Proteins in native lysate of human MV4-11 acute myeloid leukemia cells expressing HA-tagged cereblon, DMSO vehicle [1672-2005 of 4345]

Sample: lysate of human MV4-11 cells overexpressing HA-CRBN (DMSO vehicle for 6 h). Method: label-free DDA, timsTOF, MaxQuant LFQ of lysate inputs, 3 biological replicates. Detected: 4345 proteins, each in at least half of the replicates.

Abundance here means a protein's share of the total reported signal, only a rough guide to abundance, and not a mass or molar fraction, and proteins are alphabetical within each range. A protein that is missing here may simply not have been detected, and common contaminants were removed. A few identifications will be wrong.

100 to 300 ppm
gene	protein_name
BIN2	Bridging integrator 2
DMAC1	Distal membrane-arm assembly complex protein 1
EBNA1BP2	Probable rRNA-processing protein EBP2
ECI1	Enoyl-CoA delta isomerase 1, mitochondrial
HGH1	Protein HGH1 homolog
HMGB3	High mobility group protein B3
LTA4H	Leukotriene A-4 hydrolase
MAPK14	Mitogen-activated protein kinase 14
MT-CO1	Cytochrome c oxidase subunit 1
MYO1G	Unconventional myosin-Ig
NDUFA2	NADH dehydrogenase [ubiquinone] 1 alpha subcomplex subunit 2
NDUFAF2	NADH dehydrogenase [ubiquinone] 1 alpha subcomplex assembly factor 2
NUP107	Nuclear pore complex protein Nup107
NUP50	Nuclear pore complex protein Nup50
OGDH	2-oxoglutarate dehydrogenase complex component E1
PITPNA	Phosphatidylinositol transfer protein alpha isoform
PPIL1	Peptidyl-prolyl cis-trans isomerase-like 1
PPP2R5D	Serine/threonine-protein phosphatase 2A 56 kDa regulatory subunit delta isoform
PRPF31	U4/U6 small nuclear ribonucleoprotein Prp31
PRPF38B	Pre-mRNA-splicing factor 38B
SMARCA4	SWI/SNF-related matrix-associated actin-dependent regulator of chromatin subfamily A member 4
SMC2	Structural maintenance of chromosomes protein 2
SNAP23	Synaptosomal-associated protein 23
SPCS1	Signal peptidase complex subunit 1
TBRG4	FAST kinase domain-containing protein 4
TIMM8B	Mitochondrial import inner membrane translocase subunit Tim8 B
TIMM9	Mitochondrial import inner membrane translocase subunit Tim9
UNC93B1	Protein unc-93 homolog B1
USP7	Ubiquitin carboxyl-terminal hydrolase 7

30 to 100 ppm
gene	description
AARSD1	Alanyl-tRNA editing protein Aarsd1
AATF	Protein AATF
ABHD14B	Putative protein-lysine deacylase ABHD14B
ACAD9	Complex I assembly factor ACAD9, mitochondrial
ACOX1	Peroxisomal acyl-coenzyme A oxidase 1
ACSL3	Fatty acid CoA ligase Acsl3
ADPGK	ADP-dependent glucokinase
AGPAT5	1-acyl-sn-glycerol-3-phosphate acyltransferase epsilon
AHR	Aryl hydrocarbon receptor
AKAP8	A-kinase anchor protein 8
ALDH16A1	Aldehyde dehydrogenase family 16 member A1
ALOX5AP	Arachidonate 5-lipoxygenase-activating protein
ANKHD1	Ankyrin repeat and KH domain-containing protein 1
AP1G1	AP-1 complex subunit gamma-1
AP1S1	AP-1 complex subunit sigma-1A
AP3M1	AP-3 complex subunit mu-1
APIP	Methylthioribulose-1-phosphate dehydratase
APOBR	Apolipoprotein B receptor
ARFGEF1	Brefeldin A-inhibited guanine nucleotide-exchange protein 1
ARFIP1	Arfaptin-1
ARID3A	AT-rich interactive domain-containing protein 3A
ARMC1	Armadillo repeat-containing protein 1
ARRB2	Beta-arrestin-2
ASCC3	Activating signal cointegrator 1 complex subunit 3
ASNS	Asparagine synthetase [glutamine-hydrolyzing]
ATAD1	Outer mitochondrial transmembrane helix translocase
ATP13A1	Endoplasmic reticulum transmembrane helix translocase
ATP5MJ	ATP synthase F(0) complex subunit j, mitochondrial
ATP6AP2	Renin receptor
ATP6V1G1	V-type proton ATPase subunit G 1
ATP6V1H	V-type proton ATPase subunit H
BABAM1	BRISC and BRCA1-A complex member 1
BARGIN	Bargin
BCAT1	Branched-chain-amino-acid aminotransferase, cytosolic
BCL2	Apoptosis regulator Bcl-2
BPNT2	Golgi-resident adenosine 3',5'-bisphosphate 3'-phosphatase
BRD3	Bromodomain-containing protein 3
BRIX1	Ribosome biogenesis protein BRX1 homolog
CARM1	Histone-arginine methyltransferase CARM1
CARS1	Cysteine--tRNA ligase, cytoplasmic
CCAR1	Cell division cycle and apoptosis regulator protein 1
CCDC6	Coiled-coil domain-containing protein 6
CCNB1	G2/mitotic-specific cyclin-B1
CCNK	Cyclin-K
CDC123	Translation initiation factor eIF2 assembly protein
CDKN2C	Cyclin-dependent kinase 4 inhibitor C
CHCHD2/CHCHD2P9	Coiled-coil-helix-coiled-coil-helix domain-containing protein 2
CHID1	Chitinase domain-containing protein 1
CHMP6	Charged multivesicular body protein 6
CLPB	Mitochondrial disaggregase
COA7	Cytochrome c oxidase assembly factor 7
COPS5	COP9 signalosome complex subunit 5
COPS8	COP9 signalosome complex subunit 8
CPOX	Oxygen-dependent coproporphyrinogen-III oxidase, mitochondrial
CPSF3	Cleavage and polyadenylation specificity factor subunit 3
CPT2	Carnitine O-palmitoyltransferase 2, mitochondrial
CSTF1	Cleavage stimulation factor subunit 1
CSTF3	Cleavage stimulation factor subunit 3
CTCF	Transcriptional repressor CTCF
CTNNBL1	Beta-catenin-like protein 1
CUL1	Cullin-1
CYBC1	Cytochrome b-245 chaperone 1
DBN1	Drebrin
DCAF7	DDB1- and CUL4-associated factor 7
DCTN1	Dynactin subunit 1
DDX23	Probable ATP-dependent RNA helicase DDX23
DDX24	ATP-dependent RNA helicase DDX24
DNAJB6	DnaJ homolog subfamily B member 6
DNAJC2	DnaJ homolog subfamily C member 2
DOHH	Deoxyhypusine hydroxylase
DUS3L	tRNA-dihydrouridine(47) synthase [NAD(P)(+)]-like
EIF2B2	Translation initiation factor eIF2B subunit beta
EIF2B3	Translation initiation factor eIF2B subunit gamma
EIF2B4	Translation initiation factor eIF2B subunit delta
ELOVL1	Very long chain fatty acid elongase 1
EMC1	ER membrane protein complex subunit 1
EPB41	Protein 4.1
EPN1	Epsin-1
ERLIN1	Erlin-1
EXOSC6	Exosome complex component MTR3
EXOSC8	Exosome complex component RRP43
FAM50A	Protein FAM50A
FAM98A	Protein FAM98A
FAM98B	Protein FAM98B
FKBP2	Peptidyl-prolyl cis-trans isomerase FKBP2
FNTA	Protein farnesyltransferase/geranylgeranyltransferase type-1 subunit alpha
FTSJ3	pre-rRNA 2'-O-ribose RNA methyltransferase FTSJ3
GABARAP/GABARAPL1	Gamma-aminobutyric acid receptor-associated protein
GAPVD1	GTPase-activating protein and VPS9 domain-containing protein 1
GBE1	1,4-alpha-glucan-branching enzyme
GEMIN5	Gem-associated protein 5
GLMN	Glomulin
GMPPB	Mannose-1-phosphate guanylyltransferase catalytic subunit beta
GNAI3	Guanine nucleotide-binding protein G(i) subunit alpha-3
GNL3	Guanine nucleotide-binding protein-like 3
GNPDA1	Glucosamine-6-phosphate deaminase 1
GNS	N-acetylglucosamine-6-sulfatase
GON7	EKC/KEOPS complex subunit GON7
GPN1	GPN-loop GTPase 1
GPS1	COP9 signalosome complex subunit 1
GRK2	Beta-adrenergic receptor kinase 1
GSK3A	Glycogen synthase kinase-3 alpha
GSR	Glutathione reductase, mitochondrial
GTF2B	Transcription initiation factor IIB
GTF2E2	Transcription initiation factor IIE subunit beta
H1-4	Histone H1.4
HBS1L	HBS1-like protein
HEXIM1	Protein HEXIM1
HJURP	Holliday junction recognition protein
HSPBP1	Hsp70-binding protein 1
HTATSF1	17S U2 SnRNP complex component HTATSF1
IGBP1	Immunoglobulin-binding protein 1
IGF2R	Cation-independent mannose-6-phosphate receptor
IK	Protein Red
ILVBL	2-hydroxyacyl-CoA lyase 2
IQGAP2	Ras GTPase-activating-like protein IQGAP2
KIF2C	Kinesin-like protein KIF2C
KPNA3	Importin subunit alpha-4
KRAS	GTPase KRas
LAIR1	Leukocyte-associated immunoglobulin-like receptor 1
LAMP5	Lysosome-associated membrane glycoprotein 5
LEMD2	LEM domain-containing protein 2
LIG1	DNA ligase 1
LNPEP	Leucyl-cystinyl aminopeptidase
LPXN	Leupaxin
MAK16	Protein MAK16 homolog
MAP2K1	Dual specificity mitogen-activated protein kinase kinase 1
MAPKAPK3	MAP kinase-activated protein kinase 3
MARCKSL1	MARCKS-related protein
MDC1	Mediator of DNA damage checkpoint protein 1
MFF	Mitochondrial fission factor
MGST1	Microsomal glutathione S-transferase 1
MGST3	Glutathione S-transferase 3, mitochondrial
MMGT1	ER membrane protein complex subunit 5
MOB4	MOB-like protein phocein
MOGS	Mannosyl-oligosaccharide glucosidase
MORF4L1	Mortality factor 4-like protein 1
MPC2	Mitochondrial pyruvate carrier 2
MPG	DNA-3-methyladenine glycosylase
MRPL1	Large ribosomal subunit protein uL1m
MRPL13	Large ribosomal subunit protein uL13m
MRPL15	Large ribosomal subunit protein uL15m
MRPL16	Large ribosomal subunit protein uL16m
MRPL27	Large ribosomal subunit protein bL27m
MRPL37	Large ribosomal subunit protein mL37
MRPL39	Large ribosomal subunit protein mL39
MRPL40	Large ribosomal subunit protein mL40
MRPL43	Large ribosomal subunit protein mL43
MRPL44	Large ribosomal subunit protein mL44
MRPL45	Large ribosomal subunit protein mL45
MRPL48	Large ribosomal subunit protein mL48
MRPL50	Large ribosomal subunit protein mL50
MRPL55	Large ribosomal subunit protein mL55
MRPS31	Small ribosomal subunit protein mS31
MSH6	DNA mismatch repair protein Msh6
MYADM	Myeloid-associated differentiation marker
MYG1	MYG1 exonuclease
MYO1F	Unconventional myosin-If
NADK2	NAD kinase 2, mitochondrial
NAE1	NEDD8-activating enzyme E1 regulatory subunit
NAXE	NAD(P)H-hydrate epimerase
NCBP1	Nuclear cap-binding protein subunit 1
NCBP2	Nuclear cap-binding protein subunit 2
NCOA5	Nuclear receptor coactivator 5
NDUFS1	NADH-ubiquinone oxidoreductase 75 kDa subunit, mitochondrial
NDUFS7	NADH dehydrogenase [ubiquinone] iron-sulfur protein 7, mitochondrial
NDUFV1	NADH dehydrogenase [ubiquinone] flavoprotein 1, mitochondrial
NDUFV2	NADH dehydrogenase [ubiquinone] flavoprotein 2, mitochondrial
NELFB	Negative elongation factor B
NELFE	Negative elongation factor E
NFU1	NFU1 iron-sulfur cluster scaffold homolog, mitochondrial
NIP7	60S ribosome subunit biogenesis protein NIP7 homolog
NMD3	60S ribosomal export protein NMD3
NMI	N-myc-interactor
NMRAL1	NmrA-like family domain-containing protein 1
NTPCR	Cancer-related nucleoside-triphosphatase
NUBP1	Cytosolic Fe-S cluster assembly factor NUBP1
NUDT3	Diphosphoinositol polyphosphate phosphohydrolase 1
NUP214	Nuclear pore complex protein Nup214
NUP35	Nucleoporin NUP35
NUP88	Nuclear pore complex protein Nup88
OGFR	Opioid growth factor receptor
OSGEP	tRNA N6-adenosine threonylcarbamoyltransferase
PAF1	RNA polymerase II-associated factor 1 homolog
PAIP1	Polyadenylate-binding protein-interacting protein 1
PAPOLA	Poly(A) polymerase alpha
PDXK	Pyridoxal kinase
PECAM1	Platelet endothelial cell adhesion molecule
PGP	Glycerol-3-phosphate phosphatase
PGRMC2	Membrane-associated progesterone receptor component 2
PHF6	PHD finger protein 6
PKN1	Serine/threonine-protein kinase N1
PLOD1	Procollagen-lysine,2-oxoglutarate 5-dioxygenase 1
PLP2	Proteolipid protein 2
PMPCB	Mitochondrial-processing peptidase subunit beta
POLD2	DNA polymerase delta subunit 2
POLR1C	DNA-directed RNA polymerases I and III subunit RPAC1
POLR1D	DNA-directed RNA polymerases I and III subunit RPAC2
POLR2I	DNA-directed RNA polymerase II subunit RPB9
POLR2L	DNA-directed RNA polymerases I, II, and III subunit RPABC5
PPHLN1	Periphilin-1
PPIE	Peptidyl-prolyl cis-trans isomerase E
PPP1CB	Serine/threonine-protein phosphatase PP1-beta catalytic subunit
PPP3CA	Protein phosphatase 3 catalytic subunit alpha
PPP4R2	Serine/threonine-protein phosphatase 4 regulatory subunit 2
PRCC	Proline-rich protein PRCC
PRKCB	Protein kinase C beta type
PRP4K	Serine/threonine-protein kinase PRP4 homolog
PRPF38A	Pre-mRNA-splicing factor 38A
PRPSAP2	Phosphoribosyl pyrophosphate synthase-associated protein 2
PSEN1	Presenilin-1
PSMB10	Proteasome subunit beta type-10
PSME3IP1	PSME3-interacting protein
PTGES2	Prostaglandin E synthase 2
PTTG1IP	Pituitary tumor-transforming gene 1 protein-interacting protein
PUM1	Pumilio homolog 1
PYCR1	Pyrroline-5-carboxylate reductase 1, mitochondrial
PYCR2	Pyrroline-5-carboxylate reductase 2
PYCR3	Pyrroline-5-carboxylate reductase 3
RAB4A	Ras-related protein Rab-4A
RAD21	Double-strand-break repair protein rad21 homolog
RAD50	DNA repair protein RAD50
RALA	Ras-related protein Ral-A
RBM26	RNA-binding protein 26
RCOR1	REST corepressor 1
RDX	Radixin
RNASEH2B	Ribonuclease H2 subunit B
RPP30	Ribonuclease P protein subunit p30
RPRD1B	Regulation of nuclear pre-mRNA domain-containing protein 1B
SBDS	Ribosome maturation protein SBDS
SCAF4	SR-related and CTD-associated factor 4
SCD	Stearoyl-CoA desaturase
SDF4	45 kDa calcium-binding protein
SEL1L	Protein sel-1 homolog 1
SEPTIN6	Septin-6
SERPINB6	Serpin B6
SETD3	Actin-histidine N-methyltransferase
SIRPA	Tyrosine-protein phosphatase non-receptor type substrate 1
SLC16A3	Monocarboxylate transporter 4
SLC1A4	Neutral amino acid transporter A
SLC25A1	Tricarboxylate transport protein, mitochondrial
SLC39A14	Metal cation symporter ZIP14
SMARCD2	SWI/SNF-related matrix-associated actin-dependent regulator of chromatin subfamily D member 2
SMS	Spermine synthase
SNAP29	Synaptosomal-associated protein 29
SNF8	Vacuolar-sorting protein SNF8
SPAG9	C-Jun-amino-terminal kinase-interacting protein 4
SPCS3	Signal peptidase complex subunit 3
SPR	Sepiapterin reductase
SPTLC1	Serine palmitoyltransferase 1
SS18	Protein SSXT
STAT3	Signal transducer and activator of transcription 3
STING1	Stimulator of interferon genes protein
STUB1	E3 ubiquitin-protein ligase CHIP
STX6	Syntaxin-6
SUMF2	Inactive C-alpha-formylglycine-generating enzyme 2
SUMO3	Small ubiquitin-related modifier 3
SYAP1	Synapse-associated protein 1
SYPL1	Synaptophysin-like protein 1
TACO1	Translational activator of cytochrome c oxidase 1
TAOK3	Serine/threonine-protein kinase TAO3
TBCD	Tubulin-specific chaperone D
TBL1XR1	F-box-like/WD repeat-containing protein TBL1XR1
TELO2	Telomere length regulation protein TEL2 homolog
TGFB1	Transforming growth factor beta-1 proprotein
THBD	Thrombomodulin
THOC3	THO complex subunit 3
THOC6	THO complex subunit 6
TIA1	Cytotoxic granule associated RNA binding protein TIA1
TIMM10	Mitochondrial import inner membrane translocase subunit Tim10
TIMMDC1	Complex I assembly factor TIMMDC1, mitochondrial
TIPRL	TIP41-like protein
TM9SF2	Transmembrane 9 superfamily member 2
TMED5	Transmembrane emp24 domain-containing protein 5
TMEM33	Transmembrane protein 33
TNPO3	Transportin-3
TOLLIP	Toll-interacting protein
TOR1A	Torsin-1A
TRIP6	Thyroid receptor-interacting protein 6
TRIR	Telomerase RNA component interacting RNase
TSFM	Elongation factor Ts, mitochondrial
TST	Thiosulfate sulfurtransferase
TUBB3	Tubulin beta-3 chain
TUBGCP2	Gamma-tubulin complex component 2
TUBGCP3	Gamma-tubulin complex component 3
UBA3	NEDD8-activating enzyme E1 catalytic subunit
UBA5	Ubiquitin-like modifier-activating enzyme 5
UBE2E1	Ubiquitin-conjugating enzyme E2 E1
UBE2G2	Ubiquitin-conjugating enzyme E2 G2
UBE2Q1	Ubiquitin-conjugating enzyme E2 Q1
UBFD1	Ubiquitin domain-containing protein UBFD1
UBL4A	Ubiquitin-like protein 4A
UBTF	Nucleolar transcription factor 1
UFD1	Ubiquitin recognition factor in ER-associated degradation protein 1
UFL1	E3 UFM1-protein ligase 1
UGGT1	UDP-glucose:glycoprotein glucosyltransferase 1
UQCR10	Cytochrome b-c1 complex subunit 9
UROD	Uroporphyrinogen decarboxylase
USP15	Ubiquitin carboxyl-terminal hydrolase 15
VPS25	Vacuolar protein-sorting-associated protein 25
VPS28	Vacuolar protein sorting-associated protein 28 homolog
VPS4A	Vacuolar protein sorting-associated protein 4A
WASHC2A	WASH complex subunit 2A
ZC3H18	Zinc finger CCCH domain-containing protein 18
ZNF622	Cytoplasmic 60S subunit biogenesis factor ZNF622